# Homo sapiens IGLV3-16, Immunoglobulin lambda variable 3-16

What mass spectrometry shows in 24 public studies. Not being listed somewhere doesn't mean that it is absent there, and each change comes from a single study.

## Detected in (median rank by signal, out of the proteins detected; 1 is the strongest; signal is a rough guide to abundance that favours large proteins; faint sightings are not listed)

blood plasma | no. 230 of 520 (13 studies, middle half 160 to 240)
wound fluid | no. 410 of 750 (1 study)
tear fluid | no. 930 of 2100 (2 studies, 730 to 1100)
sputum | no. 1100 of 2600 (1 study)
breast | no. 810 of 1200 (1 study)
lymph node perfusate | no. 1000 of 1500 (1 study)
pelvis | no. 2100 of 5400 (1 study)
right atrium | no. 3300 of 5200 (1 study)
melanoma | no. 4900 of 7300 (1 study)

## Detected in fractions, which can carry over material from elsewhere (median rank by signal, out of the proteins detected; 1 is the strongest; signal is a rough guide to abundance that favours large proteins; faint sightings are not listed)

ascites, extracellular vesicles | no. 240 of 2900 (1 study)
ascites, soluble fraction | no. 86 of 380 (1 study)

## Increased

12 months of age vs 3 months of age [serum from infants in a mother-infant cohort]: 1.5-fold (n=22)

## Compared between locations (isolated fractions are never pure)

EV-rich SEC fraction vs bulk protein SEC fraction [Homo sapiens ascites]: 20-fold lower (n=12)